Pseudomonas aeruginosa Probable glycerophosphoryl diester phosphodiesterase (PA2352)

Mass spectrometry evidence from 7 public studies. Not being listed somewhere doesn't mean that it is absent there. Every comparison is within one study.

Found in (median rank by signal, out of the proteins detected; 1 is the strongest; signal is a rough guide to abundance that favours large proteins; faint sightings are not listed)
- cultured cells (Pseudomonas aeruginosa with Pseudomonas phage phiKZ); no. 1300 of 3000 (2 studies, 1100 to 1600)
- cultured cells; no. 1900 of 3300 (5 studies, 930 to 2500)
- intracellular in epithelial cells (Pseudomonas aeruginosa with Homo sapiens); no. 2400 of 4200 (1 study)
- cultured cells (Pseudomonas aeruginosa with Pseudomonas phage WCHPA-P1); no. 2300 of 3400 (1 study)

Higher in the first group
- hydrogen peroxide (2 h) vs untreated 2 h control — Pseudomonas aeruginosa clinical isolate LESB58 grown in cation-adjusted Mueller-Hinton broth — 1.8x (n=4)

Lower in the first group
- piperacillin (4 h) vs untreated 4 h control — Pseudomonas aeruginosa clinical isolate LESB58 grown in cation-adjusted Mueller-Hinton broth — 9.3x (n=4)